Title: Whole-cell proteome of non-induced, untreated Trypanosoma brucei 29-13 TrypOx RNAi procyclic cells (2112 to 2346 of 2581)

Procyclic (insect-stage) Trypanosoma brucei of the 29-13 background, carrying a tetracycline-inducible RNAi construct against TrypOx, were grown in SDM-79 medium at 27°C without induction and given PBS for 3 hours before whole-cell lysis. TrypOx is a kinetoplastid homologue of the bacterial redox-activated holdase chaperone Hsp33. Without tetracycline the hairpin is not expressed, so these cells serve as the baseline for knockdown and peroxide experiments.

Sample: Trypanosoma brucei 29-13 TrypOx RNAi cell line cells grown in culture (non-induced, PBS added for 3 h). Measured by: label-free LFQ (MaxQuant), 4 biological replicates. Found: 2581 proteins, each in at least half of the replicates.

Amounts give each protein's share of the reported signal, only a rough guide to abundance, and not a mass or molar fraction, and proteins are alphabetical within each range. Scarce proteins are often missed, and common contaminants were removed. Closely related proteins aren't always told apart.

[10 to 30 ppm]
• 10C8.275, Nop14-like protein
• 28H13.395, Signal recognition particle receptor subunit beta
• 30M24.320, Dpy-30 motif containing protein
• Q381X9
• Tb03.1J15.100, Rab3 GTPase-activating protein catalytic subunit
• Tb03.1J15.600, Uncharacterized protein
• Tb03.1J15.790, TAP42-like protein
• Tb03.26J7.970, Serine/threonine protein kinase, putative
• Tb03.27F10.670, Vacuolar iron transporter 1
• Tb03.30P12.470, Uncharacterized protein
• Tb03.3K10.440, Acyltransferase, putative
• Tb03.5L5.600, Serine/threonine-protein kinase RIO1
• Tb04.1H19.1240, Probable eukaryotic initiation factor 4A
• Tb04.1H19.690, Uncharacterized protein
• Tb04.1H19.750, Uncharacterized protein
• Tb04.26G5.250, Probable DNA-directed RNA polymerases I, II, and III subunit RPABC2
• Tb04.29M18.130, Cytosolic carboxypeptidase-like protein 5
• Tb04.2H8.1000, Uncharacterized protein
• Tb04.2H8.1090, CTLH domain-containing protein
• Tb04.3I12.580, RNA polymerase II-associated protein 1 C-terminal domain-containing protein
• Tb04.3M17.610, DUF7759 domain-containing protein
• Tb05.26K5.450, Uncharacterized protein
• Tb05.26K5.710, Ubiquitin thioesterase
• Tb05.45E22.760, Rrp15p
• Tb05.6E7.1030, Large ribosomal subunit protein uL15/eL18 domain-containing protein
• Tb06.28P18.1100, Uncharacterized protein
• Tb06.28P18.280, Leucine-rich repeat protein (LRRP)
• Tb06.28P18.610, Uncharacterized protein
• Tb06.3A7.140, NOT2/NOT3/NOT5 C-terminal domain-containing protein
• Tb06.3A7.50, Pumilio/PUF RNA binding protein 4, putative
• Tb06.4F7.570, RNA-binding protein RBP14, putative
• Tb06.4M18.90, Spliceosome-associated protein, putative
• Tb06.5F5.880, Protein kinase, putative
• Tb07.13M20.690, non-specific serine/threonine protein kinase
• Tb07.27M11.240, Uncharacterized protein
• Tb07.2F2.540, Protein kinase, putative
• Tb07.33N13.370, Vesicle transport v-SNARE N-terminal domain-containing protein
• Tb07.33N13.430, N(6)-L-threonylcarbamoyladenine synthase
• Tb08.10J17.380, Srp40 C-terminal domain-containing protein
• Tb08.10K10.831, Uncharacterized protein
• Tb08.11J15.890, DNA 5'-3' helicase
• Tb08.12O16.640, Uncharacterized protein
• Tb08.26A17.310, Association with the SNF1 complex (ASC) domain-containing protein
• Tb08.26A17.510, Primase C-terminal 2 domain-containing protein
• Tb08.26E13.110, DNA-(apurinic or apyrimidinic site) endonuclease
• Tb08.26E13.134, Uncharacterized protein
• Tb08.26N11.220, Nonspecific lipid-transfer protein, putative
• Tb08.26N11.490, Arginase, putative
• Tb08.28A12.300, Uncharacterized protein
• Tb08.5H5.160, Uncharacterized protein
• Tb08.5H5.870, Dynein regulatory complex protein 10
• Tb09.160.2180, Uncharacterized protein
• Tb09.160.2370, Uncharacterized protein
• Tb09.160.3020, EF-hand domain-containing protein
• Tb09.160.3960, Actin, putative
• Tb09.160.4850, Alanyl-transfer RNA synthetases family profile domain-containing protein
• Tb09.160.5070, DNA topoisomerase type IB small subunit
• Tb09.211.0300, Elongin-C
• Tb09.211.1290, Uncharacterized protein
• Tb09.211.1910, Flagellar attachment zone protein 1 conserved domain-containing protein
• Tb09.211.2010, Uncharacterized protein
• Tb09.211.2020, Synaptojanin (N-terminal domain), putative
• Tb09.211.4120, RNA-binding protein, putative
• Tb09.244.2700, ATP synthase mitochondrial F1 complex assembly factor 1
• Tb10.61.0950, Uncharacterized protein
• Tb10.61.1290, DUF6787 domain-containing protein
• Tb10.61.1530, Lipoyl synthase, mitochondrial
• Tb10.61.2430, Uncharacterized protein
• Tb10.61.2490, Protein kinase, putative
• Tb10.6k15.0550, Alternative oxidase
• Tb10.6k15.1880, Uncharacterized protein
• Tb10.6k15.2060, Serine/threonine-protein kinase TOR
• Tb10.6k15.2450, E3 UFM1-protein ligase 1-like N-terminal domain-containing protein
• Tb10.70.0010, Choline transporter-like protein
• Tb10.70.0470, Uncharacterized protein
• Tb10.70.0610, 5'-3' exoribonuclease 2
• Tb10.70.0980, Uncharacterized protein
• Tb10.70.1110, RanBP2-type domain-containing protein
• Tb10.70.1900, General transcription factor IIH subunit 4
• Tb10.70.3150, Uncharacterized protein
• Tb10.70.3320, Thioredoxin domain-containing protein
• Tb10.70.4610, Uncharacterized protein
• Tb10.70.4960, Uncharacterized protein
• Tb10.70.5410, Guanine nucleotide-binding protein subunit beta-like protein
• Tb10.70.5870, Uncharacterized protein
• Tb10.70.7190, Pre-mRNA processing factor 4 (PRP4)-like domain-containing protein
• Tb11.01.0240, Uncharacterized protein
• Tb11.01.0360, DNA repair protein RAD51 homolog
• Tb11.01.0370, VPS37 C-terminal domain-containing protein
• Tb11.01.0910, DNA topoisomerase
• Tb11.01.2290, Serine/threonine-protein kinase PLK
• Tb11.01.2930, FHA domain-containing protein
• Tb11.01.5370, RNA helicase
• Tb11.01.5390, J domain-containing protein
• Tb11.01.5540, Pab1p-dependent poly(A) ribonuclease subunit, putative
• Tb11.01.6710, Uncharacterized protein
• Tb11.01.7100, ATP-dependent RNA helicase
• Tb11.01.8350, Nodulin-like domain-containing protein
• Tb11.01.8700, ABC transporter, putative
• Tb11.02.0690, Uncharacterized protein
• Tb11.02.1180, DUF155 domain-containing protein
• Tb11.02.1490, Uncharacterized protein
• Tb11.02.1630, C2 domain-containing protein
• Tb11.02.2050, non-specific serine/threonine protein kinase
• Tb11.02.2850, U2A'/phosphoprotein 32 family A C-terminal domain-containing protein
• Tb11.02.3810, Large ribosomal subunit protein uL4m
• Tb11.02.3920, TatD related deoxyribonuclease, putative
• Tb11.02.4450, Uncharacterized protein
• Tb11.02.5820, RNA uridylyltransferase
• Tb11.03.0330, Uncharacterized protein
• Tb11.03.0790, RRM domain-containing protein
• Tb11.22.0003, Phosphoglycerate kinase
• Tb11.22.0008, Adenylyltransferase and sulfurtransferase MOCS3 homolog
• Tb11.47.0035, Calpain-like cysteine peptidase, putative
• Tb11.52.0002, Uncharacterized protein
• TB927.1.1720, PPIase cyclophilin-type domain-containing protein
• TB927.1.4830, Phospholipase A1, putative
• TB927.1.670, Uncharacterized protein

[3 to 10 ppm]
• 10C8.295, DNA-directed RNA polymerase III subunit RPC3
• 28H13.490, Dual specificity protein phosphatase, putative
• Tb03.1J15.680, Serine/threonine-protein phosphatase
• Tb03.26J7.200, Uncharacterized protein
• Tb03.26J7.640, Bacterial surface antigen (D15) domain-containing protein
• Tb03.27C5.720, Uncharacterized protein
• Tb03.27F10.410, Dehydrogenase-like protein
• Tb03.27F10.730, Uncharacterized protein
• Tb03.28C22.950, FG-GAP repeat protein, putative
• Tb03.30P12.1220, Pseudouridine synthase RsuA/RluA-like domain-containing protein
• Tb03.48K5.450, Acyltransferase, putative
• Tb03.48O8.600, COP9 signalosome complex subunit 2, putative
• Tb03.5L5.710, Plastid-encoded RNA polymerase subunit alpha
• Tb03.5L5.850, Large ribosomal subunit protein uL3m
• Tb04.1D20.140, Divalent cation tolerance protein, putative
• Tb04.1H19.760, Glycosyl hydrolase
• Tb04.26G5.380, Serine/threonine-protein phosphatase
• Tb04.2H8.240, Mitochondrial ATP-dependent zinc metallopeptidase, putative
• Tb04.2H8.560, Uncharacterized protein
• Tb04.5D20.250, Retrotransposon hot spot (RHS) protein, putative
• Tb04.5D20.530, Proteasome subunit beta
• Tb04.5E12.720, Transmembrane protein
• Tb05.1P6.510, Sperm microtubule inner protein 1 C-terminal domain-containing protein
• Tb05.1P6.750, Uncharacterized protein
• Tb05.3C6.460, Hydrolase, alpha/beta fold family, putative
• Tb05.45E22.570, ATP-dependent RNA helicase
• Tb05.6E7.560, Sphingomyelin phosphodiesterase, putative
• Tb06.28F21.890, adenylate cyclase
• Tb06.28P18.320, Polynucleotide kinase 3'-phosphatase, putative
• Tb06.28P18.360, rRNA adenine N(6)-methyltransferase
• Tb06.28P18.830, Uncharacterized protein
• Tb06.2N9.630, NFACT RNA-binding domain-containing protein
• Tb06.2N9.640, Uncharacterized protein
• Tb06.2N9.670, Calpain-like cysteine peptidase, putative
• Tb06.3A7.1260, MATH domain-containing protein
• Tb06.3A7.1270, Uncharacterized protein
• Tb06.3A7.600, Mannosyltransferase
• Tb06.4M18.1120, Kinesin motor domain-containing protein
• Tb06.4M18.940, Mo25-like protein
• Tb07.13M20.230, BTB domain-containing protein
• Tb07.21H15.220, Vta1/callose synthase N-terminal domain-containing protein
• Tb07.27E10.330, Uncharacterized protein
• Tb07.30D13.490, RNA helicase
• Tb07.33N13.400, tRNA-dihydrouridine(47) synthase [NAD(P)(+)]
• Tb07.5F10.130, FAD/NAD(P)-binding domain-containing protein
• Tb07.5F10.810, ADP/ATP translocase
• Tb08.10J17.30, Transmembrane protein
• Tb08.10K10.880, non-specific serine/threonine protein kinase
• Tb08.26N11.400, Transmembrane 9 superfamily member
• Tb08.26N11.70, CDP-diacylglycerol--glycerol-3-phosphate 3-phosphatidyltransferase
• Tb08.29H22.760, Archaic translocase of outer membrane 12 kDa subunit
• Tb08.29H22.770, Translation initiation factor eIF2B subunit beta
• Tb08.30K1.220, CAF17 C-terminal domain-containing protein
• Tb08.30P3.90, tRNA-dihydrouridine(16/17) synthase [NAD(P)(+)]
• Tb09.160.0390, Monooxygenase, putative
• Tb09.160.0610, Uncharacterized protein
• Tb09.160.0815, Large ribosomal subunit protein eL38
• Tb09.160.1310, Uncharacterized protein
• Tb09.160.2350, Uncharacterized protein
• Tb09.211.1820, DNA polymerase epsilon catalytic subunit
• Tb09.211.2110, Elongation factor 1-alpha, putative
• Tb09.211.2460, Uncharacterized protein
• Tb09.211.2990, Zinc finger protein, putative
• Tb09.211.4500, Pru domain-containing protein
• Tb10.100.0210, 26S proteasome non-ATPase regulatory subunit 5
• Tb10.26.0070, 33 kDa inner dynein arm light chain, axonemal, putative
• Tb10.26.0760, Coiled-coil domain-containing protein 40
• Tb10.26.1020, Archaic translocase of outer membrane 11 kDa subunit
• Tb10.389.0680, Microspherule protein N-terminal domain-containing protein
• Tb10.389.1530, Ribulose-phosphate 3-epimerase
• Tb10.389.1880, Thioredoxin domain-containing protein
• Tb10.406.0510, Uncharacterized protein
• Tb10.61.0490, PIN domain-containing protein
• Tb10.6k15.0120, Pentacotripeptide-repeat region of PRORP domain-containing protein
• Tb10.6k15.1380, TRUD domain-containing protein
• Tb10.6k15.1410, tRNA (adenine(58)-N(1))-methyltransferase non-catalytic subunit TRM6
• Tb10.6k15.1530, Nucleoporin
• Tb10.6k15.2280, Elks delta-like protein
• Tb10.6k15.2310, RNA editing complex protein MP63
• Tb10.6k15.2590, Uncharacterized protein
• Tb10.6k15.2830, CID domain-containing protein
• Tb10.6k15.3410, RNA helicase
• Tb10.70.0670, Conserved oligomeric Golgi complex subunit 3
• Tb10.70.2510, Dolicholphosphate-mannose synthase
• Tb10.70.3270, Uncharacterized protein
• Tb10.70.3600, Vacuolar ATP synthase subunit D, putative
• Tb10.70.4420, SAM-dependent methyltransferase TRM5/TYW2-type domain-containing protein
• Tb10.70.4860, Conserved oligomeric Golgi complex subunit 6
• Tb10.70.5550, PD-(D/E)XK endonuclease-like domain-containing protein
• Tb10.70.6210, Cytosolic Fe-S cluster assembly factor NUBP1 homolog
• Tb10.70.7230, Ribosomal protein L1p/L10e family
• Tb10.70.7470, Structural maintenance of chromosomes protein
• Tb11.01.0400, Protein kinase, putative
• Tb11.01.0950, SAM-dependent MTase RsmB/NOP-type domain-containing protein
• Tb11.01.2100, Regulator of chromosome condensation
• Tb11.01.2250, Uncharacterized protein
• Tb11.01.2940, Uncharacterized protein
• Tb11.01.3530, tRNA (adenine(58)-N(1))-methyltransferase
• Tb11.01.6300, non-specific serine/threonine protein kinase
• Tb11.01.7230, Haloacid dehalogenase-like hydrolase
• Tb11.01.7490, Uncharacterized protein
• Tb11.01.8390, DOP1 N-terminal domain-containing protein
• Tb11.01.8620, Mitochondrial RNA binding protein
• Tb11.02.0445, Uncharacterized protein
• Tb11.02.0770, DNA-directed DNA polymerase
• Tb11.02.1110, Uncharacterized protein
• Tb11.02.1720, Importin N-terminal domain-containing protein
• Tb11.02.1880, Uncharacterized protein
• Tb11.02.2130, DUF4200 domain-containing protein
• Tb11.02.3290, Anaphase-promoting complex subunit 4-like WD40 domain-containing protein
• Tb11.02.5725, Uncharacterized protein
• Tb11.03.0520, Uncharacterized protein
• Tb11.03.0700, SUI1 domain-containing protein
• Tb11.03.0900, DRBM domain-containing protein
• Tb11.18.0002, BRO1 domain-containing protein
• Tb11.52.0010, AAA+ ATPase domain-containing protein
• TB927.1.1390, Uncharacterized protein